Nsf2 Vesicle-fusing ATPase 2, Drosophila melanogaster

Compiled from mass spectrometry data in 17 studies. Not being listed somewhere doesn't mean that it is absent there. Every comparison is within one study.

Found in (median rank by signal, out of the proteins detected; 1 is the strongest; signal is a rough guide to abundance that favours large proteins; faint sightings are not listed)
  preblastoderm embryo extract: rank 580 of 2500 (1 study)
  head: rank 790 of 4600 (4 studies, 560 to 930)
  whole body: rank 950 of 4900 (2 studies, 910 to 1000)
  embryo: rank 650 of 1600 (1 study)
  S2R+ cells: rank 1100 of 4200 (1 study)
  midgut: rank 820 of 1900 (2 studies, 750 to 890)
  S2 cells (Drosophila melanogaster with Cricket paralysis virus): rank 710 of 1400 (1 study)
  S2 cells: rank 720 of 1400 (1 study)
  testis: rank 1500 of 5700 (1 study)
  male accessory gland: rank 840 of 1500 (1 study)
  larva: rank 1600 of 5100 (2 studies, 1100 to 2000)
  prepupa: rank 1900 of 6900 (1 study)

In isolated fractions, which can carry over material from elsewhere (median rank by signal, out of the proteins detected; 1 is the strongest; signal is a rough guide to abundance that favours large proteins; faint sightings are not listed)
  Kc167 cells, nucleus: rank 620 of 3600 (1 study)
  L2-4 cells, membranes: rank 1000 of 3900 (1 study)
  L2-4 cells, soluble nuclear extract: rank 1100 of 3800 (1 study)